Cachd1, VWFA and cache domain-containing protein 1 in Mus musculus

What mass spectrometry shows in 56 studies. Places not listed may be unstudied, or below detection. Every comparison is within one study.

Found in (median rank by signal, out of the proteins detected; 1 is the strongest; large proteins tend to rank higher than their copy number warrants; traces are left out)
  cerebrospinal fluid  rank 550 of 1800 (5 studies, 320 to 680)
  pancreas  rank 1200 of 7900 (1 study)
  pluripotent stem cells  rank 1200 of 7000 (1 study)
  tenocytes  rank 1200 of 6200 (1 study)
  cardiac outflow tract  rank 1300 of 6200 (1 study)
  posterior presomitic mesoderm  rank 1600 of 7400 (1 study)
  anterior presomitic mesoderm  rank 1900 of 7500 (1 study)
  femur  rank 1900 of 6200 (1 study)
  pelvis  rank 2000 of 6100 (1 study)
  somites  rank 2300 of 7500 (1 study)
  paw skin  rank 2300 of 6900 (2 studies, 2000 to 2600)
  visceral adipose tissue  rank 2800 of 8700 (1 study)
  midbrain  rank 2200 of 5100 (1 study)
  forearm bone  rank 2500 of 6400 (1 study)
  kidney glomerulus  rank 3200 of 8800 (1 study)
  colon epithelium (Mus musculus with Citrobacter rodentium)  rank 3100 of 6300 (1 study)
  cortical cultures  rank 2600 of 4200 (1 study)
  subcutaneous adipose tissue  rank 3900 of 8700 (1 study)
  ovary  rank 3900 of 7900 (1 study)
  liver  rank 3700 of 6600 (4 studies, 710 to 5200)
  embryo head  rank 4000 of 7400 (1 study)
  colon  rank 4900 of 9400 (2 studies, 3900 to 5800)
  spinal cord  rank 4200 of 6900 (1 study)
  thalamus  rank 4900 of 8800 (1 study)
  striatum  rank 4400 of 6500 (3 studies, 3400 to 4500)
  brain  rank 4800 of 7600 (7 studies, 2300 to 5300)
  thoracic aorta  rank 5000 of 7900 (1 study)
  glomeruli  rank 5600 of 9700 (1 study)
  hippocampus  rank 4800 of 7100 (4 studies, 4400 to 5100)
  fibroblasts  rank 5100 of 7900 (1 study)
  brown adipose tissue  rank 5500 of 7900 (1 study)
  cerebral cortex  rank 5800 of 8600 (1 study)
  IMG microglial cells  rank 5700 of 8100 (1 study)

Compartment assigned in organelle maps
  endoplasmic reticulum-golgi intermediate compartment and cis-golgi  cortical neurons

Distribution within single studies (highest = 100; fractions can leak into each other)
  paw skin 100, dorsal spinal cord 22

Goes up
  cerebrospinal fluid of 3-month-old C57BL/6J mice; pexidartinib (PLX3397) microglia depletion vs untreated control: 1.8-fold (n=9)
  mouse embryonic stem cell-derived gastruloids; 72 h vs 0 h: quantified only in 72 h (n=3)
  mouse embryonic stem cell-derived gastruloids; 96 h vs 0 h: quantified only in 96 h (n=3)
  mouse Hepa1-6 hepatoma cells; 6-AN/Cys@ZIF-8 (24 h) vs untreated: 1.9-fold (n=4)
  oocytes isolated from mouse ovaries; postnatal day 15 vs day 10: quantified only in P15 (n=6)

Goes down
  secreted proteins in concentrated culture supernatant of mouse 9091 pancreatic cancer cells; trametinib plus nintedanib (3 days) vs untreated: 4.6-fold (n=3)
  secreted proteins in concentrated culture supernatant of mouse 9091 pancreatic cancer cells; trametinib plus nintedanib (7 days) vs untreated: 2.2-fold (n=3)
  adipocyte-derived extracellular vesicles from epididymal white adipose tissue of male C57BL/6J mice, isolated by ultracentrifugation; obese vs lean mice, ultracentrifugation-isolated AdEVs: 4.6-fold (n=4)
  adipocyte-derived extracellular vesicles from epididymal white adipose tissue of male C57BL/6J mice, isolated by size-exclusion chromatography; obese vs lean mice, SEC-isolated AdEVs: 9-fold (n=4)
  EpCAM+ colonic epithelial cells sorted from distal colon of C57BL/6 mice; wild-type C. rodentium-attached cells (6 dpi) vs uninfected: 1.9-fold (n=3)
  EpCAM+ colonic epithelial cells sorted from distal colon of C57BL/6 mice; CRM12 C. rodentium-attached cells (6 dpi) vs uninfected: 1.6-fold (n=3)
  intestinal epithelial cells isolated from the colon of mice; wild-type Citrobacter rodentium infection vs uninfected: 1.6-fold (n=2)
  oocyte-like cells (mini-oocytes) induced in culture from mouse embryonic stem cells vs fully grown oocytes collected from ovaries of mice; 4F mini-oocytes (day 21) vs in vivo fully grown oocytes: 3.2-fold (n=3)
  conditioned medium of cultured pancreatic cancer cells derived from KPCP mouse tumors; BB94 vs DMSO: 11-fold (n=3)
  right ventricle of mice; Pkp2 conditional knockout vs control: 1.9-fold (n=5)
  subcutaneous white adipose tissue of male C57BL/6J mice; cold (5 °C) vs thermoneutral (30 °C), 3 weeks: 2-fold (n=5)

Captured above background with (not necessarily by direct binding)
  streptavidin pull-downs of V5-FZD4-BioID from mouse bEnd.3 brain endothelial cells vs streptavidin pull-downs of GFP-BioID from mouse bEnd.3 brain endothelial cells; FZD4-BioID pull-down vs GFP-BioID pull-down: quantified only in FZD4 bait (n=2)

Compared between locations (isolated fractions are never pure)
  Mus musculus; somites vs anterior PSM at timepoint 1: 1.9-fold lower (n=4)
  Mus musculus; somites vs anterior PSM at timepoint 2: 2.1-fold lower (n=4)